Plaat3 Phospholipase A and acyltransferase 3 in Mus musculus [Q8R3U1]

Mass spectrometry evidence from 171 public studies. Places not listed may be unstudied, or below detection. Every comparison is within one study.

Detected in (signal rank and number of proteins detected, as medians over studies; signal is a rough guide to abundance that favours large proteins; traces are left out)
* visceral adipose tissue [#580 of 6300 (2 studies, 350 to 800)]
* subcutaneous adipose tissue [#710 of 6200 (2 studies, 660 to 770)]
* lens [#550 of 3100 (2 studies, 400 to 700)]
* reticulocytes [#490 of 1900 (1 study)]
* gonadal white adipocytes [#1000 of 7600 (1 study)]
* gonadal adipose tissue [#1100 of 6400 (1 study)]
* subcutaneous white adipose tissue [#1100 of 6100 (3 studies, 1100 to 2300)]
* sciatic nerve [#1200 of 6400 (5 studies, 740 to 1600)]
* adipose tissue [#1300 of 6500 (1 study)]
* epididymal white adipose tissue [#1200 of 5500 (4 studies, 760 to 2700)]
* astrocytes [#1700 of 6200 (1 study)]
* splenic red pulp macrophages [#1800 of 6400 (1 study)]
* C2C12 myotubes [#1700 of 5300 (2 studies, 520 to 2900)]
* cortex [#1900 of 6700 (1 study)]
* soleus muscle [#1600 of 4500 (6 studies, 1200 to 2200)]
* peritoneal macrophages [#2000 of 6800 (1 study)]
* lens fiber cells [#1200 of 2300 (1 study)]
* quadriceps muscle [#1700 of 4200 (2 studies, 1100 to 2400)]
* skeletal muscle [#1700 of 4200 (6 studies, 1500 to 1900)]
* large intestine [#2400 of 7300 (1 study)]
* dorsal root ganglion [#2500 of 7900 (3 studies, 1700 to 3100)]
* cortical thymic epithelial cells [#1600 of 2900 (1 study)]
* CD4+ T cells [#2500 of 7100 (7 studies, 1800 to 4300)]
* peripheral nerve [#1700 of 2900 (1 study)]
* intestinal epithelial cells [#2600 of 7300 (1 study)]
* pancreas [#2700 of 7400 (2 studies, 2300 to 3100)]
* gastrocnemius muscle [#2200 of 4700 (2 studies, 1900 to 2400)]
* brown adipose tissue [#2200 of 4700 (7 studies, 920 to 2600)]
* rectus femoris muscle [#1700 of 2700 (1 study)]
* γδT17 cells [#2600 of 6100 (1 study)]
* corpus callosum [#2300 of 4500 (1 study)]
* tibialis anterior muscle [#1800 of 2800 (1 study)]
* spleen [#3200 of 8200 (6 studies, 1000 to 3900)]
* forearm bone [#2800 of 6400 (1 study)]
* left atrium [#2600 of 5300 (2 studies, 2100 to 3000)]
* femur [#2800 of 6200 (1 study)]
* colon [#3200 of 8200 (4 studies, 2000 to 3700)]
* right atrium [#2700 of 5500 (2 studies, 2100 to 3200)]
* pelvis [#2800 of 6100 (1 study)]
* intestine [#3200 of 7800 (2 studies, 2900 to 3500)]
* Paneth cells [#2500 of 4600 (1 study)]
* Paneth cells (Mus musculus with Salmonella enterica) [#2500 of 4600 (1 study)]
* colon epithelial cells [#3100 of 6800 (1 study)]
* thymus [#3300 of 7900 (2 studies, 3300 to 3400)]
* stomach [#3400 of 7700 (3 studies, 3400 to 3800)]
* heart left ventricle [#2500 of 4200 (1 study)]
* heart [#2700 of 4800 (12 studies, middle half 2300 to 3200)]
* morula [#2300 of 3300 (1 study)]
* peritoneal exudate cells [#2800 of 4700 (1 study)]
* bone marrow [#3500 of 7600 (2 studies, 3400 to 3600)]
* striatum [#2900 of 5100 (1 study)]
* left ventricle [#2800 of 4900 (4 studies, 1700 to 3300)]
* C2C12 cells [#3200 of 6100 (2 studies, 3000 to 3400)]
* intestinal crypts [#2600 of 4100 (1 study)]
* proximal colon [#3200 of 5900 (1 study)]
* cultured microglia [#3500 of 7000 (1 study)]
* diaphragm [#3300 of 6100 (1 study)]
* brain [#3600 of 7200 (10 studies, middle half 3300 to 4600)]
* midbrain [#3100 of 5100 (1 study)]
* embryonic stem cells [#3400 of 6100 (4 studies, 2600 to 4800)]
* right ventricle [#3100 of 4900 (3 studies, 1600 to 3200)]
* lung fibroblasts [#3700 of 7100 (1 study)]
* colon (Mus musculus with Citrobacter rodentium) [#3000 of 4700 (1 study)]
* brain endothelial cells [#3700 of 7200 (1 study)]
* retina [#3900 of 7700 (1 study)]
* glomerulus [#3500 of 6200 (2 studies, 2800 to 4200)]
* pancreatic islets [#3800 of 7200 (2 studies, 3600 to 4000)]
* embryonic fibroblasts [#4200 of 8200 (5 studies, 2600 to 5400)]
* cytotoxic T cells [#3600 of 6300 (4 studies, 3100 to 4300)]
* NIH-3T3 cells [#3200 of 4900 (1 study)]
* kidney glomerulus [#4300 of 8800 (1 study)]
* T cells [#3800 of 6800 (2 studies, 3500 to 4100)]
* hippocampus [#3800 of 6800 (5 studies, 1500 to 4100)]
* peritoneal mast cells [#3200 of 4700 (1 study)]
* hypothalamus [#3900 of 7100 (3 studies, 3700 to 4600)]
* bone marrow-derived macrophages [#3700 of 6200 (3 studies, 3100 to 3900)]
* cerebral cortex [#3900 of 6600 (3 studies, 3700 to 4400)]
* lung [#4400 of 8200 (4 studies, 2400 to 5100)]
* microglia [#4100 of 7000 (3 studies, 4100 to 5300)]
* ovary [#4300 of 7900 (1 study)]
* iKras PDAC cells [#3600 of 5100 (1 study)]
* lymph node T cells [#4200 of 7000 (1 study)]
* cerebellum [#4100 of 6500 (4 studies, 2400 to 4600)]
* thalamus [#4800 of 8800 (1 study)]
* CD8+ T cells [#4500 of 7100 (7 studies, 3300 to 4700)]
* glomeruli [#5300 of 9700 (1 study)]
* mammary xenograft tumor (Homo sapiens with Mus musculus) [#4900 of 8100 (1 study)]
* cardiac outflow tract [#4300 of 6200 (1 study)]
* spinal cord macrophages [#5100 of 8400 (1 study)]
* B16-F10 cells [#4900 of 7400 (1 study)]
* kidney [#5100 of 7900 (3 studies, 3700 to 5600)]
* Th2 cells [#4900 of 7100 (1 study)]
* forebrain [#5100 of 7600 (1 study)]
* fibroblasts [#5300 of 7900 (1 study)]

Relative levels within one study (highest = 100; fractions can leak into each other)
* subcutaneous white adipose tissue 100, gonadal adipose tissue 97, skeletal muscle 51, large intestine 35, down to lung 10
* sciatic nerve 100, dorsal spinal cord 27, dorsal root ganglion 23
* fractions of neural stem cells: nucleus 100, whole 36

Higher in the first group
* activated vs naive [primary B cells from mouse lymph nodes]: 1.8x (n=3)
* LPS and IL-4 (24 h) vs naive [CD19+ B cells sorted from lymph nodes of adult C57BL/6 mice]: 1.8x (n=3)
* TLR9 ligand added vs none, in wild-type B cells stimulated with anti-IgM and anti-CD40 [splenic CD23+ B cells from mice, purified and stimulated in vitro]: 1.8x (n=4)
* TLR9 ligand added vs none, in Rock1 knockout B cells stimulated with anti-IgM and anti-CD40 [splenic CD23+ B cells from mice, purified and stimulated in vitro]: 2x (n=4)
* anti-CD40 (40 h) vs naive [B cells purified from lymph nodes of adult C57BL/6 mice]: 5.6x (n=3)
* anti-CD40 + IL-4 (40 h) vs naive [B cells purified from lymph nodes of adult C57BL/6 mice]: 7.1x (n=3)
* anti-IgM + anti-CD40 (40 h) vs naive [B cells purified from lymph nodes of adult C57BL/6 mice]: 3.6x (n=3)
* anti-IgM + anti-CD40 + IL-4 (40 h) vs naive [B cells purified from lymph nodes of adult C57BL/6 mice]: 4.6x (n=3)
* anti-IgM + IL-4 (40 h) vs naive [B cells purified from lymph nodes of adult C57BL/6 mice]: 5x (n=3)
* LPS (10 ng/ml, 24 h) vs untreated [bone marrow-derived macrophages differentiated in vitro with M-CSF from C57BL/6J mice]: 5.5x (n=4)
* 4 weeks vs 1 week of age [brain of C57BL/6J mice]: 4.8x (n=9)
* CD3/CD28 stimulation for 48 h vs not stimulated, Foxk1 knockout [CD8+ T cells from wild-type mice]: 3x (n=4)
* 48 h vs 0 h [mouse embryonic stem cell-derived gastruloids]: 2.6x (n=3)
* high-fat diet-induced obesity vs chow-fed control [inguinal white adipose tissue of adult male C57BL/6J mice]: 1.9x (n=5)
* Foxn1 overexpression vs GFP control, both in hypoxia [cultured mouse keratinocytes co-cultured with dermal fibroblasts]: 19x
* postnatal day 1 vs embryonic day 15.5, wild type [whole lenses of postnatal day 1 C57BL/6J mice vs whole lenses of embryonic day 15.5 C57BL/6J mice]: 1.9x (n=3)
* Slc6a6 (TauT) knockout vs wild type [Lin-negative leukemia stem cells sorted from spleens of leukemic mice]: 6.2x (n=5)
* hepatocyte-specific Atg7 knockout vs control [cytoplasmic fraction of livers from 3-month-old C57BL/6 mice]: 7x
* hepatocyte Atg7 knockout with p62 S351A vs control [cytoplasmic fraction of livers from 3-month-old C57BL/6 mice]: 5.7x
* hepatocyte Atg7 knockout with p62 T352A vs control [cytoplasmic fraction of livers from 3-month-old C57BL/6 mice]: 10x
* poly(I:C) (10 µg/ml, 24 h) vs untrained [macrophages differentiated in culture from mouse Hoxb8 progenitors with M-CSF]: quantified only in poly(I:C) (n=4)
* APP NL-G-F knock-in vs wild type, 12 months old [CD11b-positive microglia isolated from cerebrum of mice]: 3.6x (n=3)
* beta-cell Vps41 knockout vs floxed control [pancreatic islets of female mice]: 2.9x (n=3)
* HDAC1 knockout vs wild type, under classical Th2 polarisation [in vitro polarised CD4+ T cells from spleen and lymph nodes of mice]: 1.5x (n=4)

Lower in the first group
* methyl beta-cyclodextrin (24 h) vs vehicle [membrane fraction of bone marrow cells from INR leukemic mice cultured ex vivo]: 1.7x (n=3)
* Compound 27 Elovl1 inhibitor (5 days) vs vehicle [cytoplasmic fraction of bone marrow cells from INR leukemic mice co-cultured with bone marrow endothelial cells]: 1.6x (n=3)
* Compound 27 Elovl1 inhibitor (7 days) vs vehicle [membrane fraction of bone marrow cells from INR leukemic mice co-cultured with bone marrow endothelial cells]: 2.2x (n=3)
* LPS plus dexamethasone vs LPS alone (24 h) [bone marrow-derived macrophages differentiated in vitro with M-CSF from C57BL/6J mice]: 2.7x (n=4)
* sorafenib vs DMSO [C2C12 mouse myotubes]: 2.2x (n=3)
* FOXK1 overexpression vs empty vector, both activated with CD3/CD28 for 48 h [primary CD4+ T cells from mice transduced with a Foxk1 vector vs primary CD4+ T cells from mice transduced with an empty vector]: 1.8x (n=4)
* CD3/CD28 activation for 24 h vs non-stimulated, empty vector [primary CD4+ T cells from mice transduced with an empty vector]: 1.6x (n=4)
* CD3/CD28 activation for 48 h vs non-stimulated, empty vector [primary CD4+ T cells from mice transduced with an empty vector]: 1.8x (n=4)
* DSS colitis day 10 vs healthy [decellularized extracellular matrix of colon from mice]: 1.6x (n=5)
* Clpp knockout plus Lonp1 knockdown vs control [immortalized mouse embryonic fibroblasts]: quantified only in control (n=3)
* Lonp1 siRNA knockdown vs non-targeting siRNA, both in Clpp knockout cells [immortalized mouse embryonic fibroblasts]: quantified only in CLPP KO (n=3)
* 72 h vs 0 h [mouse embryonic stem cell-derived gastruloids]: 1.5x (n=3)
* medium from Atg7 knockout adipocytes vs medium from wild type adipocytes, both on high-fat diet [medium conditioned for 24 h by gonadal white adipose tissue adipocytes from high-fat-diet-fed mice]: 3.1x (n=4)
* K6W-Ub transgenic vs wild type, at postnatal day 1 [whole lenses of postnatal day 1 C57BL/6J mice]: 1.9x (n=3)
* IL-4 vs untreated [cultured primary mouse mast cells]: 1.8x (n=4)
* IgE and IL-4 vs untreated [cultured primary mouse mast cells]: 1.9x (n=4)
* Erk1 R84H vs wild-type Erk1, day 3 [NIH3T3 mouse fibroblast stable clones expressing human Erk1]: 2.2x (n=3)
* Pkp2 conditional knockout vs control [right ventricle of mice]: 1.4x (n=5)
* spared nerve injury vs sham surgery, 14 days after [sciatic nerve of 4-week-old male mice]: 2x (n=6)
* 4 weeks vs 1 week of age [spleen of C57BL/6J mice]: 1.6x (n=10)
* 8 weeks vs 4 weeks of age [spleen of C57BL/6J mice]: 1.6x (n=10)
* fluvastatin pre-treatment vs none, both LPS + IL-4 in normal medium [splenic B cells from adult C57BL/6J mice]: 2.1x (n=4)
* pathogenic Th2 (TSLP + anti-GITR) vs classical Th2 polarisation, in HDAC1 knockout cells [in vitro polarised CD4+ T cells from spleen and lymph nodes of mice]: 1.3x (n=4)

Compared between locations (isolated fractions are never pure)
* distal vs proximal colon epithelium [Mus musculus]: 1.6x lower (n=4)
* kidney vs liver, ZT7 [Mus musculus nuclear extract]: quantified only in Kidney ZT7 (n=3)
* lung vs liver, ZT7 [Mus musculus nuclear extract]: quantified only in Lung ZT7 (n=3)
* nucleus vs whole cell input [mouse neural stem cells]: 2.7x higher (n=4)